Wdtc1 (WD and tetratricopeptide repeats protein 1) in Mus musculus

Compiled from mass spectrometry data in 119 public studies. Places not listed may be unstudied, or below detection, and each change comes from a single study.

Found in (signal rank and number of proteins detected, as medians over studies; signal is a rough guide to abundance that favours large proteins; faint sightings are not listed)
CGR8 cells; no. 1300 of 6000 (1 study)
pluripotent stem cells; no. 1600 of 7000 (1 study)
gastruloids; no. 1400 of 5000 (1 study)
morula; no. 1400 of 4300 (2 studies, 1000 to 1800)
embryonic stem cells; no. 1600 of 5100 (22 studies, middle half 1200 to 2300)
reticulocytes; no. 1200 of 2700 (1 study)
spermatogonia; no. 2100 of 5900 (2 studies, 1900 to 2200)
late 1-cell embryo; no. 2300 of 5200 (2 studies, 2100 to 2500)
pancreatic epithelial cells; no. 2400 of 5400 (1 study)
full-grown oocytes; no. 2000 of 3800 (2 studies, 1600 to 2400)
mini-oocytes; no. 2600 of 6000 (1 study)
blastocyst; no. 2200 of 4400 (3 studies, 1400 to 2300)
subcutaneous white adipose tissue; no. 2700 of 6100 (1 study)
spermatocytes; no. 2800 of 7000 (1 study)
MII oocytes; no. 2500 of 5200 (2 studies, 2200 to 2900)
round spermatids; no. 2900 of 6100 (2 studies, 2800 to 3100)
primary neurons; no. 3600 of 9200 (1 study)
late 2-cell embryo; no. 2900 of 5200 (2 studies, 2300 to 3500)
oocytes; no. 2500 of 3700 (3 studies, 1900 to 2700)
kidney; no. 3800 of 7900 (3 studies, 3000 to 5200)
lung adenocarcinoma cells; no. 3200 of 5500 (1 study)
Th2 cells; no. 3700 of 7200 (2 studies, 3600 to 3700)
liver; no. 3700 of 6400 (25 studies, middle half 3300 to 4200)
iKras PDAC cells; no. 3300 of 5100 (1 study)
retina; no. 3800 of 6700 (4 studies, 2900 to 5300)
bone marrow inflammatory monocytes; no. 3900 of 6700 (1 study)
testis; no. 4400 of 8500 (4 studies, 2900 to 6100)
BV-2 cells; no. 4100 of 7100 (2 studies, 3900 to 4200)
MIN6 cells; no. 4400 of 8300 (1 study)
cortical neurons; no. 3400 of 4900 (1 study)
C2C12 cells; no. 4200 of 7200 (1 study)
cerebral cortex; no. 4700 of 8600 (1 study)
brain; no. 4900 of 9400 (3 studies, 4500 to 6100)
small cell lung cancer cells; no. 3900 of 5700 (1 study)
lung fibroblasts; no. 4400 of 7100 (1 study)
colon epithelial cells; no. 4600 of 7700 (1 study)
T cells; no. 4800 of 7400 (1 study)
stomach; no. 4700 of 7100 (1 study)
striatum; no. 5300 of 8800 (1 study)
brown adipose tissue; no. 5100 of 7900 (1 study)
subcutaneous adipose tissue; no. 5300 of 8700 (1 study)
CD4+ T cells; no. 4900 of 7100 (1 study)
large intestine; no. 4900 of 7300 (1 study)
visceral adipose tissue; no. 5400 of 8700 (1 study)
podocytes; no. 5100 of 7400 (1 study)
thalamus; no. 5800 of 8800 (1 study)
embryonic fibroblasts; no. 5900 of 8900 (2 studies)
blood progenitor cells; no. 5700 of 8300 (1 study)

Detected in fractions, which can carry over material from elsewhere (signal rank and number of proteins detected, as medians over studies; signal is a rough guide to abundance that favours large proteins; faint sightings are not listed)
stem cells, chromatin; no. 1200 of 4600 (1 study)

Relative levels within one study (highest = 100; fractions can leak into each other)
morula 100, 8-cell embryo 74, blastocyst 70, 4-cell embryo 43, down to late 2-cell embryo 29
BV-2 cells 100, cultured microglia 10
subcutaneous white adipose tissue 100, stomach 59, large intestine 32, spleen 29, down to bone marrow 24
fractions of neural stem cells: cytosol 100, whole 66, nucleus 41

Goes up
8-cell embryo vs 4-cell embryo [mouse oocytes and preimplantation embryos]: 1.7-fold (n=3)
TLR9 ligand added vs none, in wild-type B cells stimulated with anti-IgM and anti-CD40 [splenic CD23+ B cells from mice, purified and stimulated in vitro]: 1.5-fold (n=4)
TLR9 ligand added vs none, in Rock1 knockout B cells stimulated with anti-IgM and anti-CD40 [splenic CD23+ B cells from mice, purified and stimulated in vitro]: 1.4-fold (n=4)
anti-IgM + IL-4 (40 h) vs naive [B cells purified from lymph nodes of adult C57BL/6 mice]: 1.7-fold (n=3)
2i + LIF medium vs serum + LIF medium [chromatin purified by SPACE from 46C mouse embryonic stem cells]: 2-fold (n=2)
Foxn1 overexpression vs GFP control, both in normoxia [cultured mouse keratinocytes co-cultured with dermal fibroblasts]: 2.4-fold
Foxn1 overexpression vs GFP control, both in hypoxia [cultured mouse keratinocytes co-cultured with dermal fibroblasts]: 3.2-fold
postnatal day 5 vs day 2 [oocytes isolated from mouse ovaries]: 2.5-fold (n=6)
RANKL vs no RANKL, both with M-CSF and arginine [preosteoclasts derived from mouse bone marrow cells cultured with M-CSF]: quantified only in RANKL + Arg (n=4)

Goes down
blastocyst vs full-grown oocyte [blastocysts from C57BL/6J female x PWK/PhJ male mice, cultured in vitro from 8-cell embryos vs full-grown oocytes of C57BL/6J female mice]: 1.7-fold (n=2)
high-fat diet vs normal chow diet [interscapular brown adipose tissue of mice]: 1.4-fold (n=4)
CD3/CD28 activation for 24 h vs non-stimulated, empty vector [primary CD4+ T cells from mice transduced with an empty vector]: 1.6-fold (n=4)
CD3/CD28 activation for 48 h vs non-stimulated, empty vector [primary CD4+ T cells from mice transduced with an empty vector]: 1.6-fold (n=4)
wild-type C. rodentium-attached cells (6 dpi) vs uninfected [EpCAM+ colonic epithelial cells sorted from distal colon of C57BL/6 mice]: 1.9-fold (n=3)
CRM12 C. rodentium-attached cells (6 dpi) vs uninfected [EpCAM+ colonic epithelial cells sorted from distal colon of C57BL/6 mice]: 1.7-fold (n=3)
72 h of epiblast-like cell induction vs untreated [mouse embryonic stem cells (E14TG2a) differentiated towards epiblast-like cells]: 1.9-fold (n=4)
serum/LIF steady state vs 2iL ground state [mouse E14Tg2a embryonic stem cells]: 1.9-fold (n=3)
48 h vs 0 h [mouse embryonic stem cell-derived gastruloids]: 1.5-fold (n=3)
72 h vs 0 h [mouse embryonic stem cell-derived gastruloids]: 3-fold (n=3)
96 h vs 0 h [mouse embryonic stem cell-derived gastruloids]: 3.6-fold (n=3)
120 h vs 0 h [mouse embryonic stem cell-derived gastruloids]: 4.1-fold (n=3)
6-AN/Cys@ZIF-8 (24 h) vs untreated [mouse Hepa1-6 hepatoma cells]: 1.9-fold (n=4)
wild-type Citrobacter rodentium infection vs uninfected [intestinal epithelial cells isolated from the colon of mice]: 1.4-fold (n=2)
hepatocyte-specific HyD-LIR-Venus expression (Alb-Cre) vs HyD-LIR flox/flox control without Cre [livers of 5-week-old HyD-LIR flox/flox mice]: 1.6-fold
osmotic stress (sucrose 450 mosm/L, 24 h) vs control medium, both mock transfected [mouse embryonic fibroblast (MEF) cells]: 2.1-fold (n=5)
zygotene vs leptotene spermatocytes [sorted male germ cells from mouse testis]: 1.7-fold (n=3)
4 weeks vs 1 week of age [spleen of C57BL/6J mice]: 2-fold (n=10)
hypoxia vs normoxia, wild type [murine T cells]: 1.8-fold (n=4)

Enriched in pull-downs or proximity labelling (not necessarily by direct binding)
wild-type bait pull-down vs control pull-down [affinity pull-downs from cultured mouse cells]: quantified only in wild-type bait (n=3)
FLAG-Eif4a2 PTC pull-down vs empty FLAG vector [anti-FLAG pull-downs from Eif4a2-knockout mouse embryonic stem cells]: 15-fold (n=3)
KLF5 antibody pull-down vs IgG control [anti-KLF5 and control IgG immunoprecipitations from mouse E14 embryonic stem cells]: quantified only in ESC KLF5 (n=3)
wild-type Cplx4 peptide pull-down vs SNARE-binding-deficient mutant Cplx4 peptide pull-down [Cplx4 peptide affinity purifications from detergent extracts of adult mouse retina]: 2.5-fold (n=6, technical repeats)

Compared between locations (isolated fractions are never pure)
BFP-positive vs reporter-negative cells [FACS-sorted cells from mouse embryonic stem cell-derived gastruloids]: 14-fold higher (n=3)
liver vs brain [Mus musculus]: 1.7-fold higher (n=2)
nucleus vs cytosol [mouse neural stem cells]: 2.5-fold lower (n=4)

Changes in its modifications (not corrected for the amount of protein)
S352 phosphorylation (Q80ZK9): 4OHT induction of cRAF-ErT2 (2 h) vs non-induced, both with DMSO [Erk1-knockout, Erk2-null mouse embryonic stem cells expressing analogue-sensitive Erk2 Q103A and inducible cRAF-ErT2]: 1.8-fold higher (n=3)
S511 phosphorylation (Q80ZK9): 4OHT induction of cRAF-ErT2 (2 h) vs non-induced, both with DMSO [Erk1-knockout, Erk2-null mouse embryonic stem cells expressing analogue-sensitive Erk2 Q103A and inducible cRAF-ErT2]: 1.4-fold higher (n=3)
S511 phosphorylation (Q80ZK9): pilocarpine-induced status epilepticus vs mock treatment, both 4 h after, diazepam given to both [hippocampus of adult male C57BL/6N mice]: 1.3-fold higher (n=4)
S511 phosphorylation (Q80ZK9): long-acting glucagon analogue vs vehicle, chow diet [liver of mice]: 1.6-fold higher (n=4)
S513 phosphorylation (Q80ZK9): 4OHT induction of cRAF-ErT2 (2 h) vs non-induced, both with DMSO [Erk1-knockout, Erk2-null mouse embryonic stem cells expressing analogue-sensitive Erk2 Q103A and inducible cRAF-ErT2]: 1.7-fold higher (n=3)
S513 phosphorylation (Q80ZK9): pilocarpine-induced status epilepticus vs mock treatment, both 4 h after, diazepam given to both [hippocampus of adult male C57BL/6N mice]: 1.4-fold higher (n=4)
S662 phosphorylation (Q80ZK9): 72 h of epiblast-like cell induction vs untreated [mouse embryonic stem cells (E14TG2a) differentiated towards epiblast-like cells]: 2.2-fold lower (n=4)